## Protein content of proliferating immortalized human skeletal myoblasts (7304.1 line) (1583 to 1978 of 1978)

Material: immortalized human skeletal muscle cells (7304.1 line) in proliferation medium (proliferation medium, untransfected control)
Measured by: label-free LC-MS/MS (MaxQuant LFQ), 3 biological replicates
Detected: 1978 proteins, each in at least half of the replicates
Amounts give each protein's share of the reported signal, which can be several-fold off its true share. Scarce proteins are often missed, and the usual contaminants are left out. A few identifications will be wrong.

Rank,Gene name,Name,Abundance (ppm)
1583,ELP1,Elongator complex protein 1,21
1584,SF3A2,Splicing factor 3A subunit 2,21
1585,SIRT2,NAD-dependent protein deacetylase sirtuin-2,21
1586,S100A13,Protein S100-A13,21
1587,GFPT2,Glutamine--fructose-6-phosphate aminotransferase [isomerizing] 2,21
1588,TCEAL4/TCEAL2,Transcription elongation factor A protein-like 4,21
1589,COPS5,COP9 signalosome complex subunit 5,21
1590,PLXNB2,Plexin-B2,21
1591,TNPO3,Transportin-3,21
1592,PTPN1,Tyrosine-protein phosphatase non-receptor type 1,21
1593,RBMS1/RBMS3,"RNA-binding motif, single-stranded-interacting protein 1",21
1594,NUP54,Nucleoporin p54,20
1595,PRKD1,Serine/threonine-protein kinase D1,20
1596,JAM3,Junctional adhesion molecule C,20
1597,PTK2,Focal adhesion kinase 1,20
1598,SDF2,Stromal cell-derived factor 2,20
1599,DRG2,Developmentally-regulated GTP-binding protein 2,20
1600,PTPN23,Tyrosine-protein phosphatase non-receptor type 23,20
1601,RPL22L1,Ribosomal protein eL22-like,20
1602,RBM14,RNA-binding protein 14,20
1603,NIT2,Omega-amidase NIT2,20
1604,GIGYF2,GRB10-interacting GYF protein 2,20
1605,LANCL1,Glutathione S-transferase LANCL1,20
1606,BRIX1,Ribosome biogenesis protein BRX1 homolog,20
1607,ATP5F1D,"ATP synthase F(1) complex subunit delta, mitochondrial",20
1608,PPP4R2,Serine/threonine-protein phosphatase 4 regulatory subunit 2,20
1609,H6PD,GDH/6PGL endoplasmic bifunctional protein,20
1610,SNRPB2,U2 small nuclear ribonucleoprotein B'',20
1611,METAP1,Methionine aminopeptidase 1,20
1612,PSMB7,Proteasome subunit beta type-7,20
1613,OGT,UDP-N-acetylglucosamine--peptide N-acetylglucosaminyltransferase 110 kDa subunit,20
1614,ACSL4,Long-chain-fatty-acid--CoA ligase 4,20
1615,NT5E,5'-nucleotidase,20
1616,SEPTIN10,Septin-10,19
1617,PPT1,Palmitoyl-protein thioesterase 1,19
1618,PPIH,Peptidyl-prolyl cis-trans isomerase H,19
1619,EMC1,ER membrane protein complex subunit 1,19
1620,FAF2,FAS-associated factor 2,19
1621,NUP107,Nuclear pore complex protein Nup107,19
1622,ANTXR1,Anthrax toxin receptor 1,19
1623,FAHD2A/FAHD2B,"Oxaloacetate tautomerase FAHD2A, mitochondrial",19
1624,FLOT1,Flotillin-1,19
1625,SLC25A11,Mitochondrial 2-oxoglutarate/malate carrier protein,19
1626,PRRC2C,Protein PRRC2C,19
1627,AIDA,"Axin interactor, dorsalization-associated protein",19
1628,NOL3,Nucleolar protein 3,19
1629,PPP4R1,Serine/threonine-protein phosphatase 4 regulatory subunit 1,19
1630,GOPC,Golgi-associated PDZ and coiled-coil motif-containing protein,19
1631,NOC2L,Nucleolar complex protein 2 homolog,19
1632,PRKRA,Interferon-inducible double-stranded RNA-dependent protein kinase activator A,19
1633,TST,Thiosulfate sulfurtransferase,19
1634,STXBP6,Syntaxin-binding protein 6,19
1635,CFAP20,Cilia- and flagella-associated protein 20,19
1636,ARL8A,ADP-ribosylation factor-like protein 8A,19
1637,BAG3,BAG family molecular chaperone regulator 3,19
1638,MAPKAPK2,MAP kinase-activated protein kinase 2,19
1639,SYNPO2L,Synaptopodin 2-like protein,18
1640,MPRIP,Myosin phosphatase Rho-interacting protein,18
1641,FLYWCH2,FLYWCH family member 2,18
1642,PIGT,GPI-anchor transamidase component PIGT,18
1643,VAPB,Vesicle-associated membrane protein-associated protein B/C,18
1644,SLC44A2,Choline transporter-like protein 2,18
1645,TMEM165,Putative divalent cation/proton antiporter TMEM165,18
1646,SIGMAR1,Sigma non-opioid intracellular receptor 1,18
1647,ISOC1,Isochorismatase domain-containing protein 1,18
1648,SUPT16H,FACT complex subunit SPT16,18
1649,TOR1AIP1,Torsin-1A-interacting protein 1,18
1650,NCAPD2,Condensin complex subunit 1,18
1651,NDUFS3,"NADH dehydrogenase [ubiquinone] iron-sulfur protein 3, mitochondrial",18
1652,USP39,Ubiquitin carboxyl-terminal hydrolase 39,18
1653,FN3KRP,Ketosamine-3-kinase,18
1654,PPIL3,Peptidyl-prolyl cis-trans isomerase-like 3,18
1655,BPHL,Serine hydrolase BPHL,18
1656,EPN1,Epsin-1,18
1657,SMC1A,Structural maintenance of chromosomes protein 1A,18
1658,SNRNP70,U1 small nuclear ribonucleoprotein 70 kDa,18
1659,PEF1,Peflin,18
1660,SMU1,WD40 repeat-containing protein SMU1,18
1661,DCXR,L-xylulose reductase,18
1662,MRPL17,Large ribosomal subunit protein bL17m,18
1663,PAPSS2,Bifunctional 3'-phosphoadenosine 5'-phosphosulfate synthase 2,18
1664,MAPK14,Mitogen-activated protein kinase 14,18
1665,PRPF4,U4/U6 small nuclear ribonucleoprotein Prp4,17
1666,NAA25,"N-alpha-acetyltransferase 25, NatB auxiliary subunit",17
1667,PDGFRB,Platelet-derived growth factor receptor beta,17
1668,DNAJB11,DnaJ homolog subfamily B member 11,17
1669,MBNL1,Muscleblind-like protein 1,17
1670,ECHDC1,Ethylmalonyl-CoA decarboxylase,17
1671,MAVS,Mitochondrial antiviral-signaling protein,17
1672,ARHGAP18,Rho GTPase-activating protein 18,17
1673,NIPSNAP2,Protein NipSnap homolog 2,17
1674,TKFC,Triokinase/FMN cyclase,17
1675,SKIC3,Superkiller complex protein 3,17
1676,WBP11,WW domain-binding protein 11,17
1677,DNAJC5,DnaJ homolog subfamily C member 5,17
1678,UBA5,Ubiquitin-like modifier-activating enzyme 5,17
1679,TM9SF2,Transmembrane 9 superfamily member 2,17
1680,TMED2,Transmembrane emp24 domain-containing protein 2,17
1681,NUP188,Nucleoporin NUP188,17
1682,NTMT1,N-terminal Xaa-Pro-Lys N-methyltransferase 1,17
1683,HSPA14,Heat shock 70 kDa protein 14,17
1684,ENO3,Beta-enolase,17
1685,M6PR,Cation-dependent mannose-6-phosphate receptor,17
1686,FTO,Alpha-ketoglutarate-dependent dioxygenase FTO,17
1687,ERLIN1,Erlin-1,17
1688,ATG3,Ubiquitin-like-conjugating enzyme ATG3,17
1689,EIF2B4,Translation initiation factor eIF2B subunit delta,17
1690,SDCBP,Syntenin-1,16
1691,PPP2R5E,Serine/threonine-protein phosphatase 2A 56 kDa regulatory subunit epsilon isoform,16
1692,PFDN5,Prefoldin subunit 5,16
1693,PRPF6,Pre-mRNA-processing factor 6,16
1694,WDR18,WD repeat-containing protein 18,16
1695,OPA1,"Dynamin-like GTPase OPA1, mitochondrial",16
1696,CCAR1,Cell division cycle and apoptosis regulator protein 1,16
1697,RHOC,Rho-related GTP-binding protein RhoC,16
1698,ACTL6A,Actin-like protein 6A,16
1699,IFIT5,Interferon-induced protein with tetratricopeptide repeats 5,16
1700,HSPG2,Basement membrane-specific heparan sulfate proteoglycan core protein,16
1701,AGO2,Protein argonaute-2,16
1702,AK5,Adenylate kinase isoenzyme 5,16
1703,SNX5,Sorting nexin-5,16
1704,CHMP2A,Charged multivesicular body protein 2a,16
1705,CNPY3,Protein canopy homolog 3,16
1706,XPO5,Exportin-5,16
1707,PTGFRN,Prostaglandin F2 receptor negative regulator,16
1708,RBMX/RBMXL1,"RNA-binding motif protein, X chromosome",16
1709,SEC24B,Protein transport protein Sec24B,16
1710,NDUFAF2,NADH dehydrogenase [ubiquinone] 1 alpha subcomplex assembly factor 2,15
1711,STAT2,Signal transducer and activator of transcription 2,15
1712,NAGA,Alpha-N-acetylgalactosaminidase,15
1713,POFUT2,GDP-fucose protein O-fucosyltransferase 2,15
1714,SKP1,S-phase kinase-associated protein 1,15
1715,ARHGEF10,Rho guanine nucleotide exchange factor 10,15
1716,PSMD5,26S proteasome non-ATPase regulatory subunit 5,15
1717,GSK3A,Glycogen synthase kinase-3 alpha,15
1718,ALDH6A1,"Methylmalonate-semialdehyde/malonate-semialdehyde dehydrogenase [acylating], mitochondrial",15
1719,NFIC,Nuclear factor 1 C-type,15
1720,DNAJC13,DnaJ homolog subfamily C member 13,15
1721,TIPRL,TIP41-like protein,15
1722,LIMS4/LIMS3,LIM and senescent cell antigen-like-containing domain protein 4,15
1723,PRPSAP1,Phosphoribosyl pyrophosphate synthase-associated protein 1,15
1724,DIAPH1,Protein diaphanous homolog 1,15
1725,OGA,Protein O-GlcNAcase,15
1726,ATP6V1H,V-type proton ATPase subunit H,15
1727,ROCK1,Rho-associated protein kinase 1,15
1728,SLC1A5,Neutral amino acid transporter B(0),15
1729,NT5DC2,5'-nucleotidase domain-containing protein 2,15
1730,SMAP1,Stromal membrane-associated protein 1,15
1731,NDUFA9,"NADH dehydrogenase [ubiquinone] 1 alpha subcomplex subunit 9, mitochondrial",15
1732,CDK5RAP3,CDK5 regulatory subunit-associated protein 3,15
1733,YIPF5,Protein YIPF5,14
1734,HEXA,Beta-hexosaminidase subunit alpha,14
1735,SFXN1,Sideroflexin-1,14
1736,RPA2,Replication protein A 32 kDa subunit,14
1737,ASAH1,Acid ceramidase,14
1738,PPP1R18,Phostensin,14
1739,UBE2C,Ubiquitin-conjugating enzyme E2 C,14
1740,WDR82,WD repeat-containing protein 82,14
1741,CKS2,Cyclin-dependent kinases regulatory subunit 2,14
1742,TRIP12,E3 ubiquitin-protein ligase TRIP12,14
1743,ZMPSTE24,CAAX prenyl protease 1 homolog,14
1744,TOR1A,Torsin-1A,14
1745,CSNK2A2,Casein kinase II subunit alpha',14
1746,FBLIM1,Filamin-binding LIM protein 1,14
1747,GNAS,Guanine nucleotide-binding protein G(s) subunit alpha isoforms short,14
1748,POGLUT3,Protein O-glucosyltransferase 3,14
1749,NXN,Nucleoredoxin,14
1750,UCK2,Uridine-cytidine kinase 2,14
1751,SPART,Spartin,14
1752,NUP160,Nuclear pore complex protein Nup160,13
1753,GTPBP1,GTP-binding protein 1,13
1754,ZW10,Centromere/kinetochore protein zw10 homolog,13
1755,GNPDA2,Glucosamine-6-phosphate deaminase 2,13
1756,PLBD2,Putative phospholipase B-like 2,13
1757,FAM3C,Protein FAM3C,13
1758,THYN1,Thymocyte nuclear protein 1,13
1759,KIFBP,KIF-binding protein,13
1760,TRMT10C,tRNA methyltransferase 10 homolog C,13
1761,ITGA6,Integrin alpha-6,13
1762,TSR1,Pre-rRNA-processing protein TSR1 homolog,13
1763,NOP2,28S rRNA (cytosine(4447)-C(5))-methyltransferase,13
1764,TBCC,Tubulin-specific chaperone C,13
1765,CCDC80,Coiled-coil domain-containing protein 80,13
1766,FDXR,"NADPH:adrenodoxin oxidoreductase, mitochondrial",13
1767,ASAP1,"Arf-GAP with SH3 domain, ANK repeat and PH domain-containing protein 1",13
1768,PLEKHO2,Pleckstrin homology domain-containing family O member 2,13
1769,STAM,Signal transducing adapter molecule 1,13
1770,L3HYPDH,Trans-3-hydroxy-L-proline dehydratase,13
1771,COMMD8,COMM domain-containing protein 8,12
1772,CEP170,Centrosomal protein of 170 kDa,12
1773,RAB3GAP2,Rab3 GTPase-activating protein non-catalytic subunit,12
1774,TMX2,Thioredoxin-related transmembrane protein 2,12
1775,THBS2,Thrombospondin-2,12
1776,PTRHD1,Putative peptidyl-tRNA hydrolase PTRHD1,12
1777,KIF1B/KIF1A,Kinesin-like protein KIF1B,12
1778,MRPS35,Small ribosomal subunit protein mS35,12
1779,GBA1,Lysosomal acid glucosylceramidase,12
1780,GGCX,Vitamin K-dependent gamma-carboxylase,12
1781,FKBP15,FK506-binding protein 15,12
1782,ARHGEF7,Rho guanine nucleotide exchange factor 7,12
1783,TOMM22,Mitochondrial import receptor subunit TOM22 homolog,12
1784,LNPEP,Leucyl-cystinyl aminopeptidase,12
1785,SEC23B,Protein transport protein Sec23B,12
1786,IKBKG,NF-kappa-B essential modulator,12
1787,CAB39,Calcium-binding protein 39,12
1788,ARL1,ADP-ribosylation factor-like protein 1,12
1789,RELA,Transcription factor p65,12
1790,PPIL4,Peptidyl-prolyl cis-trans isomerase-like 4,12
1791,SSRP1,FACT complex subunit SSRP1,12
1792,TM9SF4,Transmembrane 9 superfamily member 4,12
1793,NUDT16,U8 snoRNA-decapping enzyme,12
1794,ARHGEF1,Rho guanine nucleotide exchange factor 1,12
1795,MON2,Protein MON2 homolog,11
1796,QNG1,Queuosine 5'-phosphate N-glycosylase/hydrolase,11
1797,PTCD3,Small ribosomal subunit protein mS39,11
1798,DHRS7,Dehydrogenase/reductase SDR family member 7,11
1799,LYPLA2,Acyl-protein thioesterase 2,11
1800,TUBGCP2,Gamma-tubulin complex component 2,11
1801,CCDC22,Coiled-coil domain-containing protein 22,11
1802,TEX2,Testis-expressed protein 2,11
1803,IDH3B,"Isocitrate dehydrogenase [NAD] subunit beta, mitochondrial",11
1804,NDUFA5,NADH dehydrogenase [ubiquinone] 1 alpha subcomplex subunit 5,11
1805,FKBP8,Peptidyl-prolyl cis-trans isomerase FKBP8,11
1806,ASCC3,Activating signal cointegrator 1 complex subunit 3,11
1807,TRIOBP,TRIO and F-actin-binding protein,11
1808,MEMO1,Protein MEMO1,11
1809,ERC1,ELKS/Rab6-interacting/CAST family member 1,11
1810,BRCC3,Lys-63-specific deubiquitinase BRCC36,11
1811,NT5C2,Cytosolic purine 5'-nucleotidase,11
1812,GOSR2,Golgi SNAP receptor complex member 2,11
1813,CD109,CD109 antigen,11
1814,EML4,Echinoderm microtubule-associated protein-like 4,11
1815,PLCB3,"1-phosphatidylinositol 4,5-bisphosphate phosphodiesterase beta-3",11
1816,PACS1,Phosphofurin acidic cluster sorting protein 1,11
1817,PMVK,Phosphomevalonate kinase,10
1818,SCAMP2,Secretory carrier-associated membrane protein 2,10
1819,TMX4,Thioredoxin-related transmembrane protein 4,10
1820,AKT2,RAC-beta serine/threonine-protein kinase,10
1821,SCRIB,Protein scribble homolog,10
1822,CDC42EP3,Cdc42 effector protein 3,10
1823,CDK2/CDK3,Cyclin-dependent kinase 2,10
1824,TRMT112,Multifunctional methyltransferase subunit TRM112-like protein,10
1825,RBM26,RNA-binding protein 26,10
1826,AP1S1,AP-1 complex subunit sigma-1A,10
1827,TCOF1,Treacle protein,10
1828,MPDU1,Mannose-P-dolichol utilization defect 1 protein,10
1829,POLDIP2,Polymerase delta-interacting protein 2,10
1830,COX7A2,"Cytochrome c oxidase subunit 7A2, mitochondrial",9.9
1831,SCAF8/SCAF4,SR-related and CTD-associated factor 8,9.9
1832,MFSD10,Major facilitator superfamily domain-containing protein 10,9.9
1833,EXOC5,Exocyst complex component 5,9.9
1834,HMBS,Porphobilinogen deaminase,9.9
1835,SEC14L2,SEC14-like protein 2,9.8
1836,MYPN,Myopalladin,9.8
1837,THOC2,THO complex subunit 2,9.8
1838,TACC1,Transforming acidic coiled-coil-containing protein 1,9.8
1839,BCKDHA,"2-oxoisovalerate dehydrogenase subunit alpha, mitochondrial",9.7
1840,MYO1E,Unconventional myosin-Ie,9.7
1841,EXOSC2,Exosome complex component RRP4,9.7
1842,PTGES2,Prostaglandin E synthase 2,9.5
1843,PKN2,Serine/threonine-protein kinase N2,9.5
1844,MRPL28,Large ribosomal subunit protein bL28m,9.4
1845,KIF11,Kinesin-like protein KIF11,9.3
1846,H2AX/H2AC1/H2AC21,Histone H2AX,9.2
1847,NT5C,"5'(3')-deoxyribonucleotidase, cytosolic type",9.2
1848,FADS3,Fatty acid desaturase 3,9.2
1849,XPO7,Exportin-7,9.1
1850,MRPS31,Small ribosomal subunit protein mS31,8.9
1851,RFC4,Replication factor C subunit 4,8.8
1852,STX8,Syntaxin-8,8.7
1853,GEMIN5,Gem-associated protein 5,8.7
1854,MRPL14,Large ribosomal subunit protein uL14m,8.6
1855,EXOC2,Exocyst complex component 2,8.6
1856,ABCD3,ATP-binding cassette sub-family D member 3,8.6
1857,DNAJC9,DnaJ homolog subfamily C member 9,8.5
1858,GUSB,Beta-glucuronidase,8.5
1859,POGLUT1,Protein O-glucosyltransferase 1,8.4
1860,TPRKB,EKC/KEOPS complex subunit TPRKB,8.4
1861,CSTF3,Cleavage stimulation factor subunit 3,8.3
1862,AARSD1,Alanyl-tRNA editing protein Aarsd1,8.2
1863,MGLL,Monoglyceride lipase,8.2
1864,LBR,Delta(14)-sterol reductase LBR,8.2
1865,COMMD2,COMM domain-containing protein 2,8.2
1866,WASL,Actin nucleation-promoting factor WASL,8.2
1867,TRIM16/TRIM16L,Tripartite motif-containing protein 16,8.1
1868,EIF4G3,Eukaryotic translation initiation factor 4 gamma 3,8.1
1869,SLFN5,Schlafen family member 5,8
1870,NDUFV1,"NADH dehydrogenase [ubiquinone] flavoprotein 1, mitochondrial",8
1871,MIA3,Transport and Golgi organization protein 1 homolog,7.9
1872,CSNK1A1,Casein kinase I isoform alpha,7.9
1873,NAGLU,Alpha-N-acetylglucosaminidase,7.8
1874,NDUFA8,NADH dehydrogenase [ubiquinone] 1 alpha subcomplex subunit 8,7.7
1875,HYPK,Huntingtin-interacting protein K,7.7
1876,MTMR6,"Phosphatidylinositol-3,5-bisphosphate 3-phosphatase MTMR6",7.7
1877,OSBPL10,Oxysterol-binding protein-related protein 10,7.6
1878,GALE,UDP-glucose 4-epimerase,7.5
1879,ANKRD13A,Ankyrin repeat domain-containing protein 13A,7.5
1880,PRKAG1,5'-AMP-activated protein kinase subunit gamma-1,7.5
1881,PSMD10,26S proteasome non-ATPase regulatory subunit 10,7.4
1882,GOLGA2,Golgin subfamily A member 2,7.4
1883,ATG4B,Cysteine protease ATG4B,7.3
1884,ACOX3,Peroxisomal acyl-coenzyme A oxidase 3,7.3
1885,HMGCL,"Hydroxymethylglutaryl-CoA lyase, mitochondrial",7.3
1886,LMF2,Lipase maturation factor 2,7.2
1887,SNX9,Sorting nexin-9,7.2
1888,PPP2R5C,Serine/threonine-protein phosphatase 2A 56 kDa regulatory subunit gamma isoform,7.1
1889,GAK,Cyclin-G-associated kinase,7
1890,KIAA1143,Uncharacterized protein KIAA1143,7
1891,MIPEP,Mitochondrial intermediate peptidase,6.9
1892,TMED5,Transmembrane emp24 domain-containing protein 5,6.9
1893,PTX3,Pentraxin-related protein PTX3,6.8
1894,RB1,Retinoblastoma-associated protein,6.8
1895,GPD2,"Glycerol-3-phosphate dehydrogenase, mitochondrial",6.8
1896,SLC25A13,"Electrogenic aspartate/glutamate antiporter SLC25A13, mitochondrial",6.6
1897,MTOR,Serine/threonine-protein kinase mTOR,6.5
1898,LARP4B,La-related protein 4B,6.3
1899,POLR2G,DNA-directed RNA polymerase II subunit RPB7,6.2
1900,MRPL1,Large ribosomal subunit protein uL1m,6
1901,LTN1,E3 ubiquitin-protein ligase listerin,6
1902,PCID2,PCI domain-containing protein 2,6
1903,ANAPC4,Anaphase-promoting complex subunit 4,5.9
1904,RAVER1,Ribonucleoprotein PTB-binding 1,5.9
1905,FBXO7,F-box only protein 7,5.8
1906,SCYL1,N-terminal kinase-like protein,5.8
1907,HGH1,Protein HGH1 homolog,5.8
1908,IWS1,Protein IWS1 homolog,5.8
1909,ATG7,Ubiquitin-like modifier-activating enzyme ATG7,5.8
1910,NEMF,Ribosome quality control complex subunit NEMF,5.7
1911,BABAM2,BRISC and BRCA1-A complex member 2,5.7
1912,HSD17B11,Estradiol 17-beta-dehydrogenase 11,5.7
1913,UBE3C,Ubiquitin-protein ligase E3C,5.7
1914,CLPTM1L,Lipid scramblase CLPTM1L,5.6
1915,POGLUT2,Protein O-glucosyltransferase 2,5.3
1916,PXK,PX domain-containing protein kinase-like protein,5.3
1917,CNPY4,Protein canopy homolog 4,5.2
1918,U2SURP,U2 snRNP-associated SURP motif-containing protein,4.9
1919,FNDC3B,Fibronectin type III domain-containing protein 3B,4.9
1920,LPGAT1,Acyl-CoA:lysophosphatidylglycerol acyltransferase 1,4.9
1921,PDXDC1,Pyridoxal-dependent decarboxylase domain-containing protein 1,4.7
1922,RRP12,RRP12-like protein,4.7
1923,TOMM40,Mitochondrial import receptor subunit TOM40 homolog,4.7
1924,FAM114A2,Protein FAM114A2,4.7
1925,SNAPIN,SNARE-associated protein Snapin,4.6
1926,VPS26C,Vacuolar protein sorting-associated protein 26C,4.6
1927,RAB4A,Ras-related protein Rab-4A,4.6
1928,TBCE,Tubulin-specific chaperone E,4.6
1929,TEX10,Testis-expressed protein 10,4.5
1930,IPO11,Importin-11,4.5
1931,NUMA1,Nuclear mitotic apparatus protein 1,4.5
1932,MTREX,Exosome RNA helicase MTR4,4.5
1933,CWC27,Spliceosome-associated protein CWC27 homolog,4.5
1934,NOP9,Nucleolar protein 9,4.5
1935,TOR1AIP2,Torsin-1A-interacting protein 2,4.4
1936,MRPS27,Small ribosomal subunit protein mS27,4.4
1937,IPO8,Importin-8,4.4
1938,PRP4K,Serine/threonine-protein kinase PRP4 homolog,4.3
1939,IRS1,Insulin receptor substrate 1,4.2
1940,INTS3,Integrator complex subunit 3,4.1
1941,PI4KA,Phosphatidylinositol 4-kinase alpha,3.8
1942,GXYLT1,Glucoside xylosyltransferase 1,3.8
1943,PNPLA6,Patatin-like phospholipase domain-containing protein 6,3.7
1944,CYP51A1,Lanosterol 14-alpha demethylase,3.7
1945,CPS1,"Carbamoyl-phosphate synthase [ammonia], mitochondrial",3.6
1946,SGPL1,Sphingosine-1-phosphate lyase 1,3.5
1947,LSM5,U6 snRNA-associated Sm-like protein LSm5,3.5
1948,RAF1,RAF proto-oncogene serine/threonine-protein kinase,3.3
1949,CHMP7,Charged multivesicular body protein 7,3
1950,SAMD4B,Protein Smaug homolog 2,2.7
1951,MAP3K6,Mitogen-activated protein kinase kinase kinase 6,2.7
1952,DNMBP,Dynamin-binding protein,2.6
1953,GOLPH3,Golgi phosphoprotein 3,2.5
1954,RILPL1,RILP-like protein 1,2.4
1955,RRM2B,Ribonucleoside-diphosphate reductase subunit M2 B,2.4
1956,FRYL,Protein furry homolog-like,2.4
1957,SPR,Sepiapterin reductase,2.3
1958,PYGL,"Glycogen phosphorylase, liver form",2.2
1959,SPC24,Kinetochore protein Spc24,2.2
1960,MEST,Mesoderm-specific transcript homolog protein,2.1
1961,GID8,Glucose-induced degradation protein 8 homolog,2
1962,ARHGAP17,Rho GTPase-activating protein 17,2
1963,HMGN1,Non-histone chromosomal protein HMG-14,1.9
1964,APPL2,DCC-interacting protein 13-beta,1.8
1965,SLC12A9,Solute carrier family 12 member 9,1.8
1966,DPH5,Diphthine methyl ester synthase,1.7
1967,ALKBH5,RNA demethylase ALKBH5,1.7
1968,SELENOO,"Protein adenylyltransferase SelO, mitochondrial",1.6
1969,ANAPC1,Anaphase-promoting complex subunit 1,1.6
1970,LPIN1,Phosphatidate phosphatase LPIN1,1.4
1971,FOCAD,Focadhesin,1.4
1972,POLD1,DNA polymerase delta catalytic subunit,1.3
1973,SLC4A7,Sodium bicarbonate cotransporter 3,1.3
1974,RANBP6,Ran-binding protein 6,1.2
1975,NAT10,RNA cytidine acetyltransferase,1.2
1976,BOP1,Ribosome biogenesis protein BOP1,0.88
1977,THADA,tRNA (32-2'-O)-methyltransferase regulator THADA,0.59
1978,TELO2,Telomere length regulation protein TEL2 homolog,0.35